Title: DHX36 – ATP-dependent DNA/RNA helicase DHX36 in Homo sapiens (entries 1 to 224 of 673)

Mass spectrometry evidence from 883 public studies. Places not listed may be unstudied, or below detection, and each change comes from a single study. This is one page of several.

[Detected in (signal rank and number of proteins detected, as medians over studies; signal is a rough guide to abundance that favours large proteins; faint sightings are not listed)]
• lung microvascular endothelial cells  #110 of 4600 (1 study)
• KYSE-270 cells  #490 of 8300 (1 study)
• cultured breast cell line  #460 of 6900 (1 study)
• A549 cells (Homo sapiens with Simian adenovirus Y25 with Severe acute respiratory syndrome coronavirus 2)  #480 of 6400 (1 study)
• IMR-32 cells  #360 of 3200 (1 study)
• iPSC-derived neuronal cells  #570 of 7600 (1 study)
• giant cell tumor of bone cells  #660 of 7000 (1 study)
• OCI-Ly1 cells  #700 of 7900 (1 study)
• SNU-C5 cells (Homo sapiens with Escherichia coli)  #780 of 9100 (1 study)
• D283 Med cells  #850 of 9600 (1 study)
• SNU-C5 cells  #780 of 8000 (1 study)
• stem cell-derived cerebral organoids  #680 of 5600 (1 study)
• LM2 cells  #800 of 7400 (1 study)
• TEX cells  #770 of 6800 (1 study)
• 1BR3-hTERT cells  #800 of 7400 (1 study)
• osteosarcoma cells  #850 of 7100 (1 study)
• JJN-3 cells  #960 of 8400 (1 study)
• MEL202 R625G-DEG cells  #940 of 7900 (1 study)
• low-grade serous ovarian cancer cells  #620 of 3400 (1 study)
• cancer cell lines  #900 of 6900 (2 studies, 880 to 920)
• SW480 and SW620 cells  #670 of 3700 (1 study)
• bone marrow mesenchymal stem cells  #930 of 7100 (1 study)
• MDA-MB-231-LM2 cells  #840 of 5600 (1 study)
• NALM-6 cells  #1000 of 8100 (1 study)
• fibroblasts (Homo sapiens with Murine respirovirus)  #980 of 7300 (1 study)
• mammary epithelial and breast cancer cell lines  #750 of 4300 (1 study)
• fibroblasts (Homo sapiens with Human betaherpesvirus 5)  #970 of 6900 (1 study)
• GSC456 glioblastoma stem cells  #980 of 7000 (1 study)
• COR-L24 cells  #1100 of 8500 (1 study)
• embryoid bodies  #1000 of 7200 (1 study)
• MCF7 and T47D cells  #1000 of 7400 (1 study)
• endothelial colony forming cells  #1200 of 8300 (1 study)
• LNCaP cells  #1000 of 6000 (7 studies, 630 to 2700)
• SU.86.86 cells  #1200 of 7900 (1 study)
• NCI-H1568 cells  #1100 of 7200 (1 study)
• SaOS-2 cells  #1100 of 7000 (1 study)
• NCI-H929 cells  #1200 of 8500 (1 study)
• NT2-D1 cells  #940 of 4800 (1 study)
• A549-hACE2 cells (Homo sapiens with Severe acute respiratory syndrome coronavirus 2)  #1100 of 6700 (1 study)
• iPSC-derived neural cells  #1300 of 8300 (1 study)
• OV81.2 cells  #1200 of 7200 (1 study)
• K029A cells  #1100 of 6600 (1 study)
• HCCLM3 cells  #1100 of 5800 (1 study)
• A549 cells (Homo sapiens with Human adenovirus C serotype 5)  #1100 of 5600 (1 study)
• Burkitt lymphoma tumor  #990 of 4900 (1 study)
• cultured cancer cells  #1300 of 8300 (1 study)
• HLE-B3 cells  #970 of 4600 (1 study)
• Calu-3 cells (Homo sapiens with Severe acute respiratory syndrome coronavirus 2)  #1200 of 7400 (4 studies, 630 to 1700)
• A549-hACE2 cells  #1200 of 6700 (1 study)
• TIG-3 cells  #1200 of 6700 (1 study)
• A375R cells  #1100 of 5600 (1 study)
• KBM-7 cells  #1300 of 7500 (1 study)
• RC-K8 cells  #1300 of 7800 (1 study)
• Calu-3 cells  #1300 of 7400 (2 studies, 1100 to 1400)
• A549 cells (Homo sapiens with Influenza B virus)  #1100 of 5300 (1 study)
• MRC-5 cells (Homo sapiens with Simian adenovirus Y25 with Severe acute respiratory syndrome coronavirus 2)  #1100 of 5900 (1 study)
• OVCAR-3 cells  #1400 of 8700 (2 studies, 880 to 1900)
• WM239A cells  #1300 of 7200 (1 study)
• naive pluripotent stem cells  #990 of 4300 (1 study)
• mesenchymal stem cells  #1300 of 6900 (2 studies, 860 to 1700)
• THP-1 macrophages (Homo sapiens with Vaccinia virus)  #1300 of 7200 (1 study)
• H9 embryonic stem cells  #1000 of 4600 (1 study)
• induced pluripotent stem cells  #1300 of 7200 (19 studies, middle half 1100 to 1800)
• Merkel cell carcinoma xenograft tumor (Homo sapiens with Mus musculus)  #1600 of 11000 (1 study)
• MOLT-4 cells  #1200 of 5600 (2 studies, 880 to 1400)
• midbrain organoids  #1000 of 4400 (2 studies, 710 to 1300)
• PEO1 cells  #1200 of 6300 (1 study)
• SK-MEL-28 cells  #1600 of 11000 (1 study)
• SCaBER cells  #1200 of 5400 (1 study)
• osteoblasts  #1300 of 7100 (1 study)
• Hep3B2.1-7 cells  #1300 of 6600 (1 study)
• HFFF-TERT fibroblasts (Homo sapiens with human cytomegalovirus)  #1200 of 5800 (1 study)
• HPAC cells  #1300 of 6100 (1 study)
• SUM159PT cells  #1200 of 5600 (5 studies, 690 to 2200)
• HMy2.C1R cells  #1500 of 7700 (1 study)
• A549-ACE2 cells  #1200 of 5700 (3 studies, 1100 to 2500)
• SNU-423 cells  #1400 of 6600 (1 study)
• A549-ACE2 cells (Homo sapiens with Severe acute respiratory syndrome coronavirus 2)  #1300 of 5700 (3 studies, 1100 to 2500)
• A673 cells  #1300 of 5900 (2 studies, 590 to 2000)
• embryonic stem cells  #1400 of 7100 (6 studies, 680 to 2400)
• neuroblastoma cells  #1000 of 3800 (1 study)
• urothelial cells  #1500 of 7500 (1 study)
• SK-N-BE(2) cells (Homo sapiens with Human alphaherpesvirus 3)  #1300 of 5600 (1 study)
• SCC13 cells  #1100 of 4400 (1 study)
• urothelial cells (Homo sapiens with BK polyomavirus)  #1500 of 7500 (1 study)
• T-ALL cells  #1500 of 7500 (1 study)
• OV231 cells  #1500 of 7200 (1 study)
• Ewing sarcoma xenograft tumors (Homo sapiens with Mus musculus)  #1300 of 5600 (1 study)
• hESC-derived organoids  #1500 of 7200 (1 study)
• UM-UC-3 cells  #1100 of 4100 (2 studies, 890 to 1400)
• MD55A3 cells  #1500 of 7700 (1 study)
• 1321N1 cells  #1800 of 11000 (1 study)
• H4 cells  #1300 of 5100 (1 study)
• renal proximal tubular epithelial cells (Homo sapiens with BK polyomavirus)  #1500 of 7500 (1 study)
• NB1 cells  #1600 of 8300 (2 studies, 1000 to 2200)
• Flp-In 293 cells  #1600 of 7700 (1 study)
• colon cancer cells  #1400 of 6100 (1 study)
• MUTZ-3 cells  #1200 of 4200 (1 study)
• HAP1 cells  #1500 of 7000 (12 studies, middle half 1300 to 1900)
• colorectal cancer organoids  #1500 of 6300 (2 studies, 960 to 2000)
• blastocyst  #1400 of 5800 (1 study)
• HFFF-TERT fibroblasts (Homo sapiens with Human betaherpesvirus 5)  #1600 of 7000 (2 studies, 1400 to 1700)
• LS1034 cells  #1700 of 7900 (1 study)
• hTERT RPE-1 cells  #1600 of 7100 (3 studies, 730 to 1800)
• U937 cells  #1500 of 5800 (5 studies, 1200 to 3100)
• SK-MEL-147 cells  #1700 of 8000 (1 study)
• A549 cells (Homo sapiens with Influenza A virus)  #1600 of 7100 (4 studies, 1300 to 2200)
• HL-60 cells  #1500 of 5700 (3 studies, 880 to 2100)
• tumor pericytes  #1400 of 5600 (1 study)
• MIA PaCa-2 cells  #1500 of 6100 (9 studies, middle half 1200 to 1700)
• C-28/I2 cells  #1200 of 3800 (1 study)
• HT-1080 cells  #1400 of 5000 (5 studies, 850 to 2100)
• A375 cells  #1500 of 6000 (13 studies, middle half 1300 to 2000)
• LS180 cells  #2100 of 11000 (1 study)
• ChiPS4 cells  #1200 of 3900 (1 study)
• mesangial cells  #1600 of 6800 (1 study)
• BJ-5ta cells  #1600 of 6400 (1 study)
• cervical squamous cell carcinoma cells  #1600 of 6300 (1 study)
• Ramos cells  #1500 of 5500 (4 studies, 1100 to 2300)
• Hs 578T cells  #1500 of 5600 (2 studies)
• BE(2)-C cells  #1500 of 5400 (2 studies, 1100 to 1800)
• prostate tumor orthograft (Homo sapiens with Mus musculus)  #1100 of 3000 (1 study)
• U-87 MG cells  #1700 of 7400 (3 studies, 1500 to 1800)
• KMS-34 cells  #1400 of 4700 (1 study)
• iPS cells  #1200 of 3800 (4 studies, 890 to 1800)
• iPSC-derived neurons  #1700 of 6800 (6 studies, 710 to 2300)
• renal proximal tubular epithelial cells  #1800 of 7500 (1 study)
• BLM cells  #1800 of 7700 (1 study)
• GP2d cells  #1600 of 6200 (1 study)
• HPNE cells  #1400 of 4900 (1 study)
• LM3 cells  #1500 of 5300 (1 study)
• MO3.13 cells  #1100 of 3200 (1 study)
• CHP-212 cells  #890 of 1900 (1 study)
• A431 cells  #1800 of 7900 (3 studies, 1800 to 2600)
• lentoid bodies  #1900 of 8700 (1 study)
• cancer-associated fibroblasts  #1700 of 6700 (2 studies, 1500 to 1900)
• pleura  #1500 of 5500 (1 study)
• urothelial tumoroids  #1300 of 3800 (1 study)
• DU145 cells  #1600 of 6200 (2 studies, 1400 to 1900)
• U1 cells (Homo sapiens with Human immunodeficiency virus 1)  #1700 of 6400 (1 study)
• GAMG cells  #1800 of 7000 (2 studies, 1500 to 2000)
• testis  #1600 of 5700 (1 study)
• ovarian clear cell carcinoma cells  #1700 of 6100 (1 study)
• medulloblastoma tumor  #1900 of 8300 (1 study)
• NCI-H838 cells  #1200 of 3100 (1 study)
• HEK293T cells (Homo sapiens with Severe acute respiratory syndrome coronavirus 2)  #1600 of 5200 (1 study)
• SK-N-BE(2) cells  #1700 of 6600 (2 studies, 1300 to 2100)
• SET-2 cells  #1700 of 5900 (1 study)
• NCI-H23 cells  #1700 of 6100 (2 studies, 1200 to 2200)
• iPSC-derived cardiac cells  #1800 of 6800 (1 study)
• Flp-In T-REx 293 cells  #2000 of 8300 (1 study)
• SIG-M5 cells  #1700 of 5800 (1 study)
• TT cells  #2000 of 8100 (1 study)
• cholangiocytes  #1900 of 7500 (1 study)
• medulloblastoma  #1900 of 7700 (2 studies)
• A1847 cells  #1500 of 4400 (1 study)
• MDA-MB-468 cells  #1600 of 5600 (5 studies, 880 to 2100)
• HEL92.1.7 cells  #1700 of 5800 (1 study)
• organotypic epidermis  #1800 of 6700 (1 study)
• SEM cells  #2000 of 8100 (1 study)
• HFFF-TERT fibroblasts  #1900 of 6900 (2 studies, 1700 to 2000)
• NCI-H292 cells  #1700 of 6000 (1 study)
• Ewing sarcoma cells  #1900 of 7300 (1 study)
• 22Rv1 cells  #1700 of 5600 (6 studies, 1100 to 2300)
• KG-1 cells  #1700 of 6000 (1 study)
• A-498 cells  #1900 of 7400 (1 study)
• SW480 cells  #1900 of 6900 (7 studies, 1500 to 3900)
• HFFF-TERT fibroblasts (Homo sapiens with Vaccinia virus)  #1900 of 6900 (2 studies, 1700 to 2100)
• HEK293T cells  #1600 of 5300 (45 studies, middle half 1400 to 2100)
• A549 cells  #1800 of 6400 (25 studies, middle half 1400 to 2200)
• bladder cancer cell lines  #1600 of 4900 (1 study)
• THP-1 cells  #1800 of 5900 (12 studies, middle half 1500 to 2700)
• germinal vesicle oocytes  #1800 of 6000 (1 study)
• gastric cancer cell lines  #2000 of 7500 (1 study)
• MM6 cells  #1800 of 5900 (1 study)
• Panc 10.05 cells  #1700 of 5500 (1 study)
• QBI-293 cells  #1900 of 7000 (1 study)
• DAOY cells  #1800 of 5900 (2 studies, 1400 to 2100)
• BT-20 cells  #1800 of 6000 (2 studies, 950 to 2600)
• dental pulp stem cells  #1500 of 4400 (1 study)
• RS4;11 cells  #1800 of 5800 (1 study)
• 293T cells (Homo sapiens with Severe acute respiratory syndrome coronavirus 2)  #2000 of 7600 (1 study)
• KG-1a cells  #1800 of 6000 (1 study)
• iPSC-derived retinal pigment epithelium  #2000 of 7600 (1 study)
• PSN1 cells  #2200 of 8900 (1 study)
• NCI-H660 cells  #2300 of 9500 (1 study)
• BxPC-3 cells  #1400 of 3400 (2 studies)
• PC-3 cells  #1900 of 6400 (9 studies, middle half 1600 to 2300)
• T24 cells  #1800 of 5700 (3 studies, 590 to 2600)
• HT-29 cells  #2000 of 7100 (6 studies, 1500 to 2700)
• JSQ-3 cells  #1300 of 3300 (1 study)
• K562 cells  #1900 of 6200 (19 studies, middle half 1500 to 2300)
• 92-1 cells  #1300 of 2900 (1 study)
• SU-DIPGXIII cells  #1200 of 2600 (1 study)
• SD-1 cells  #1800 of 5700 (1 study)
• MDA-MB-435 cells  #1100 of 2000 (1 study)
• synovial membrane  #2000 of 7000 (1 study)
• Ishikawa cells  #2000 of 6800 (1 study)
• WaGa cells (Homo sapiens with Merkel cell polyomavirus)  #1500 of 4200 (1 study)
• urothelial tumor cells  #1500 of 3700 (1 study)
• PNT1A cells  #1700 of 5300 (1 study)
• HaCaT cells  #2000 of 7100 (4 studies, 1700 to 2800)
• Jurkat cells  #1900 of 6500 (15 studies, middle half 1600 to 2100)
• NCH82 cells  #1200 of 2600 (1 study)
• dermal microvascular endothelial cells  #2000 of 6700 (2 studies, 1200 to 2700)
• NCI-H1975 cells  #1800 of 5500 (2 studies, 1400 to 2100)
• kidney tubular epithelial cells  #2300 of 9200 (1 study)
• SW620 cells  #2000 of 6700 (4 studies, 1400 to 2400)
• CD8+ CAR-T cells  #1900 of 6400 (1 study)
• HFFF2 cells (Homo sapiens with Human betaherpesvirus 5)  #2000 of 6800 (1 study)
• pluripotent stem cells  #1800 of 5600 (1 study)
• Mono-Mac-6 cells  #1900 of 6000 (1 study)
• BT-549 cells  #2000 of 7000 (3 studies, 1400 to 2500)
• ML-2 cells  #1800 of 5800 (1 study)
• EA.hy926 cells  #2200 of 7900 (2 studies, 2000 to 2400)
• neural stem cells  #2200 of 8400 (2 studies, 1900 to 2500)
• SH-SY5Y cells  #2100 of 7300 (14 studies, middle half 1300 to 2500)
• PL-21 cells  #1800 of 5700 (1 study)
• MM.1S cells  #1800 of 5600 (8 studies, middle half 1500 to 2600)
• 293T cells  #1800 of 5400 (2 studies, 1600 to 2000)
• iPSC-derived myoblasts  #1800 of 5700 (1 study)
• foreskin fibroblasts  #1700 of 4900 (2 studies, 1600 to 1900)
• HK-2 cells (Homo sapiens with Severe acute respiratory syndrome coronavirus 2)  #1600 of 4300 (1 study)
• colon  #1600 of 4400 (3 studies, 480 to 4000)